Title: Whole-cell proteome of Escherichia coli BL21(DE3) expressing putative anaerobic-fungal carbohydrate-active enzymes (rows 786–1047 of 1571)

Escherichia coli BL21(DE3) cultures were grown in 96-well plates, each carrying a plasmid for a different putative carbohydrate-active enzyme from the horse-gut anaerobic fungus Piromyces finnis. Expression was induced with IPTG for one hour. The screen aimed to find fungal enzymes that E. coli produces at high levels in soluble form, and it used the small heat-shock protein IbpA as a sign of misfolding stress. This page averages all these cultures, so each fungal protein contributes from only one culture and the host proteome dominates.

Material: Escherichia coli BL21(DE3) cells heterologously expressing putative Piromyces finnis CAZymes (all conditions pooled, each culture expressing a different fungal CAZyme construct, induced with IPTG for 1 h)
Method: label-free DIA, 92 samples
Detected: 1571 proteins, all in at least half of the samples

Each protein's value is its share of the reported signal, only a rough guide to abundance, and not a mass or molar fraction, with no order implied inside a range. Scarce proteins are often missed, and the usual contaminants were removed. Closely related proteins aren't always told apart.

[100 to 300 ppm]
alaC – Glutamate-pyruvate aminotransferase AlaC
alr – Alanine racemase, biosynthetic
anmK – Anhydro-N-acetylmuramic acid kinase
argC – N-acetyl-gamma-glutamyl-phosphate reductase
avtA – Valine--pyruvate aminotransferase
bluF – Blue light- and temperature-regulated antirepressor BluF
cdd – Cytidine deaminase
cmk – Cytidylate kinase
corC – Magnesium and cobalt efflux protein CorC
csrA – Carbon storage regulator
cysH – Phosphoadenosine 5'-phosphosulfate reductase
darP – Dual-action ribosomal maturation protein DarP
dcuA – C4-dicarboxylate transporter DcuA
ddlA – D-alanine--D-alanine ligase A
dgkA – Diacylglycerol kinase
dkgA – Methylglyoxal reductase DkgA
dnaE – DNA polymerase III subunit alpha
fadA – 3-ketoacyl-CoA thiolase FadA
fadI – 3-ketoacyl-CoA thiolase FadI
flgE – Flagellar hook protein FlgE
frsA – Esterase FrsA
fruA – PTS system fructose-specific EIIB'BC component
gloA – Lactoylglutathione lyase
hemE – Uroporphyrinogen decarboxylase
ispH – 4-hydroxy-3-methylbut-2-enyl diphosphate reductase
lolD – Lipoprotein-releasing system ATP-binding protein LolD
lptF – Lipopolysaccharide export system permease protein LptF
mlaA – Intermembrane phospholipid transport system lipoprotein MlaA
mntR – Transcriptional regulator MntR
moeA – Molybdopterin molybdenumtransferase
mscS – Small-conductance mechanosensitive channel
msrC – Free methionine-R-sulfoxide reductase
mukF – Chromosome partition protein MukF
murF – UDP-N-acetylmuramoyl-tripeptide--D-alanyl-D-alanine ligase
nagC – DNA-binding transcriptional dual regulator NagC
oppB – Oligopeptide transport system permease protein OppB
paeA – Polyamine export protein
panB – 3-methyl-2-oxobutanoate hydroxymethyltransferase
panZ – PanD regulatory factor
parE – DNA topoisomerase 4 subunit B
pcnB – Poly(A) polymerase I
pliG – Inhibitor of g-type lysozyme
pntB – NAD(P) transhydrogenase subunit beta
ppk – Polyphosphate kinase
proX – Glycine betaine/proline betaine-binding periplasmic protein
pspB – Phage shock protein B
pspE – Thiosulfate sulfurtransferase PspE
ptsN – Nitrogen regulatory protein
ptsP – Phosphoenolpyruvate-dependent phosphotransferase system
purR – HTH-type transcriptional repressor PurR
pyrF – Orotidine 5'-phosphate decarboxylase
pyrH – Uridylate kinase
rcsF – Outer membrane lipoprotein RcsF
rdgB – dITP/XTP pyrophosphatase
rhlE – ATP-dependent RNA helicase RhlE
rimO – Ribosomal protein uS12 methylthiotransferase RimO
rlmI – Ribosomal RNA large subunit methyltransferase I
rluB – Ribosomal large subunit pseudouridine synthase B
rnc – Ribonuclease 3
rnk – Regulator of nucleoside diphosphate kinase
rob – Right origin-binding protein
roxA – Ribosomal protein uL16 3-hydroxylase
rpmG – Large ribosomal subunit protein bL33
rpoN – RNA polymerase sigma-54 factor
rsfS – Ribosomal silencing factor RsfS
rsmC – Ribosomal RNA small subunit methyltransferase C
rsuA – Ribosomal small subunit pseudouridine synthase A
ruvB – Holliday junction branch migration complex subunit RuvB
sdhD – Succinate dehydrogenase hydrophobic membrane anchor subunit
speD – S-adenosylmethionine decarboxylase proenzyme
tam – Trans-aconitate 2-methyltransferase
thiB – Thiamine-binding periplasmic protein
trpA – Tryptophan synthase alpha chain
trpB – Tryptophan synthase beta chain
tsaC – Threonylcarbamoyl-AMP synthase
uup – ATP-binding protein Uup
wecG – UDP-N-acetyl-D-mannosaminuronic acid transferase
yaaA – DNA-binding and peroxide stress resistance protein YaaA
yagU – Inner membrane protein YagU
yahO – Uncharacterized protein YahO
yajL – Protein/nucleic acid deglycase 3
ybaB – Nucleoid-associated protein YbaB
yceB – Uncharacterized lipoprotein YceB
yceH – UPF0502 protein YceH
ydhF – Oxidoreductase YdhF
yggX – Probable Fe(2+)-trafficking protein
yghU – Disulfide-bond oxidoreductase YghU
yjdC – HTH-type transcriptional regulator YjdC
ylaC – Inner membrane protein YlaC
yphF – ABC transporter periplasmic-binding protein YphF
yqaB – Fructose-1-phosphate phosphatase YqaB
ysgA – Putative carboxymethylenebutenolidase
zapD – Cell division protein ZapD

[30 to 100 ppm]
alaA – Glutamate-pyruvate aminotransferase AlaA
araF – L-arabinose-binding periplasmic protein
argA – Amino-acid acetyltransferase
argP – HTH-type transcriptional regulator ArgP
arnT – Undecaprenyl phosphate-alpha-4-amino-4-deoxy-L-arabinose arabinosyl transferase
aroB – 3-dehydroquinate synthase
aroD – 3-dehydroquinate dehydratase
artJ – ABC transporter arginine-binding protein 1
astA – Arginine N-succinyltransferase
azoR – FMN-dependent NADH:quinone oxidoreductase
btuR – Corrinoid adenosyltransferase
csdE – Sulfur acceptor protein CsdE
cspD – Cold shock-like protein CspD
cycA – D-serine/D-alanine/glycine transporter
cysN – Sulfate adenylyltransferase subunit 1
dapE – Succinyl-diaminopimelate desuccinylase
dapF – Diaminopimelate epimerase
ddpA – Probable D,D-dipeptide-binding periplasmic protein DdpA
dgoD – D-galactonate dehydratase
dhaL – PEP-dependent dihydroxyacetone kinase, ADP-binding subunit DhaL
dsdA – D-serine dehydratase
eco – Ecotin
efeO – Iron uptake system component EfeO
epd – D-erythrose-4-phosphate dehydrogenase
fadD – Long-chain-fatty-acid--CoA ligase
flgK – Flagellar hook-associated protein 1
folP – Dihydropteroate synthase
folX – Dihydroneopterin triphosphate 2'-epimerase
fpr – Flavodoxin/ferredoxin--NADP reductase
ftsE – Cell division ATP-binding protein FtsE
ftsN – Cell division protein FtsN
glnB – Nitrogen regulatory protein P-II 1
glnE – Bifunctional glutamine synthetase adenylyltransferase/adenylyl-removing enzyme
glpQ – Glycerophosphodiester phosphodiesterase, periplasmic
glpR – Glycerol-3-phosphate regulon repressor
gltS – Sodium/glutamate symporter
gntK – Thermoresistant gluconokinase
gntT – High-affinity gluconate transporter
gpmI – 2,3-bisphosphoglycerate-independent phosphoglycerate mutase
gppA – Guanosine-5'-triphosphate,3'-diphosphate pyrophosphatase
gsiB – Glutathione-binding protein GsiB
gsk – Guanosine-inosine kinase
guaD – Guanine deaminase
hdhA – 7alpha-hydroxysteroid dehydrogenase
hemH – Ferrochelatase
hexR – HTH-type transcriptional regulator HexR
hinT – Purine nucleoside phosphoramidase
iadA – Isoaspartyl dipeptidase
iclR – Transcriptional repressor IclR
iscA – Iron-binding protein IscA
ispA – Farnesyl diphosphate synthase
kdsD – Arabinose 5-phosphate isomerase KdsD
leuC – 3-isopropylmalate dehydratase large subunit
ligA – DNA ligase
lolC – Lipoprotein-releasing system transmembrane protein LolC
lolE – Lipoprotein-releasing system transmembrane protein LolE
lptE – LPS-assembly lipoprotein LptE
lpxB – Lipid-A-disaccharide synthase
lpxC – UDP-3-O-acyl-N-acetylglucosamine deacetylase
lpxM – Lipid A biosynthesis myristoyltransferase
maoP – Macrodomain Ori protein
mgsA – Methylglyoxal synthase
mioC – Protein MioC
mlaF – Intermembrane phospholipid transport system ATP-binding protein MlaF
moaB – Molybdenum cofactor biosynthesis protein B
mprA – Transcriptional repressor MprA
mrcA – Penicillin-binding protein 1A
mscL – Large-conductance mechanosensitive channel
msrB – Peptide methionine sulfoxide reductase MsrB
mtfA – Mlc titration factor A
mukE – Chromosome partition protein MukE
murI – Glutamate racemase
murQ – N-acetylmuramic acid 6-phosphate etherase
mutS – DNA mismatch repair protein MutS
nadR – Trifunctional NAD biosynthesis/regulator protein NadR
nagA – N-acetylglucosamine-6-phosphate deacetylase
nagB – Glucosamine-6-phosphate deaminase
nagZ – Beta-hexosaminidase
nanE – Putative N-acetylmannosamine-6-phosphate 2-epimerase
nlpA – Lipoprotein 28
nlpD – Murein hydrolase activator NlpD
nudJ – Phosphatase NudJ
nuoH – NADH-quinone oxidoreductase subunit H
nuoL – NADH-quinone oxidoreductase subunit L
nuoN – NADH-quinone oxidoreductase subunit N
potA – Spermidine/putrescine import ATP-binding protein PotA
ppiC – Peptidyl-prolyl cis-trans isomerase C
proXp-y – Multifunctional Ser/Thr-tRNA deacylase ProXp-y
purL – Phosphoribosylformylglycinamidine synthase
pyrB – Aspartate carbamoyltransferase catalytic subunit
queA – S-adenosylmethionine:tRNA ribosyltransferase-isomerase
radA – DNA repair protein RadA
ribB – 3,4-dihydroxy-2-butanone 4-phosphate synthase
rihA – Pyrimidine-specific ribonucleoside hydrolase RihA
rihC – Non-specific ribonucleoside hydrolase RihC
rimJ – [Ribosomal protein uS5]-alanine N-acetyltransferase
rlmB – 23S rRNA (guanosine-2'-O-)-methyltransferase RlmB
rlmE – Ribosomal RNA large subunit methyltransferase E
rlmH – Ribosomal RNA large subunit methyltransferase H
rlmM – Ribosomal RNA large subunit methyltransferase M
rsd – Regulator of sigma D
rseB – Sigma-E factor regulatory protein RseB
sbcB – Exodeoxyribonuclease I
secF – Protein translocase subunit SecF
speE – Polyamine aminopropyltransferase
sra – Stationary-phase-induced ribosome-associated protein
sspB – Stringent starvation protein B
stpA – DNA-binding protein StpA
tatA – Sec-independent protein translocase protein TatA
tgt – Queuine tRNA-ribosyltransferase
tmk – Thymidylate kinase
tolQ – Tol-Pal system protein TolQ
trmB – tRNA (guanine-N(7)-)-methyltransferase
truA – tRNA pseudouridine synthase A
truB – tRNA pseudouridine synthase B
tyrR – HTH-type transcriptional regulatory protein TyrR
uacR – Putative uric acid sigma-54-dependent transcriptional regulator UacR
ubiI – 2-octaprenylphenol hydroxylase
ubiK – Ubiquinone biosynthesis accessory factor UbiK
ushA – Protein UshA
wecB – UDP-N-acetylglucosamine 2-epimerase
wecC – UDP-N-acetyl-D-mannosamine dehydrogenase
wecE – dTDP-4-amino-4,6-dideoxygalactose transaminase
wzzE – ECA polysaccharide chain length modulation protein
yafD – UPF0294 protein YafD
ybaE – Uncharacterized protein YbaE
ybaL – Putative cation/proton antiporter YbaL
ybbO – Uncharacterized oxidoreductase YbbO
ycaR – UPF0434 protein YcaR
yccJ – Uncharacterized protein YccJ
ycdX – Probable phosphatase YcdX
ycfH – Uncharacterized metal-dependent hydrolase YcfH
ycgM – Oxaloacetate tautomerase YcgM
ychN – Protein YchN
ycjG – L-Ala-D/L-Glu epimerase
ycjX – Ras-like GTPase YcjX
ydcS – Bifunctional polyhydroxybutyrate synthase / ABC transporter periplasmic binding protein
ydiZ – Uncharacterized protein YdiZ
yecM – Protein YecM
yeeN – Probable transcriptional regulatory protein YeeN
yehS – Uncharacterized protein YehS
yehZ – Glycine betaine-binding protein YehZ
yeiG – S-formylglutathione hydrolase YeiG
yfcH – Epimerase family protein YfcH
yfcL – Uncharacterized protein YfcL
yfeX – Dye-decolorizing peroxidase YfeX
yfgD – Uncharacterized protein YfgD
yggL – Uncharacterized protein YggL
yghW – Uncharacterized protein YghW
ygiC – Putative acid--amine ligase YgiC
ygiW – Protein YgiW
yhaJ – Probable HTH-type transcriptional regulator YhaJ
yhbY – RNA-binding protein YhbY
yheS – Probable ATP-binding protein YheS
yhfA – Protein YhfA
yhjJ – Protein YhjJ
yibT – Uncharacterized protein YibT
yigB – 5-amino-6-(5-phospho-D-ribitylamino)uracil phosphatase YigB
yigL – Pyridoxal phosphate phosphatase YigL
yiiM – Protein YiiM
yjaG – Uncharacterized protein YjaG
yjbR – Uncharacterized protein YjbR
yjdM – Protein YjdM
yjgR – Uncharacterized protein YjgR
yjhQ – Uncharacterized N-acetyltransferase YjhQ
ymdB – O-acetyl-ADP-ribose deacetylase
yqeF – Probable acetyl-CoA acetyltransferase
yrfF – Putative membrane protein IgaA homolog
ytfJ – Uncharacterized protein YtfJ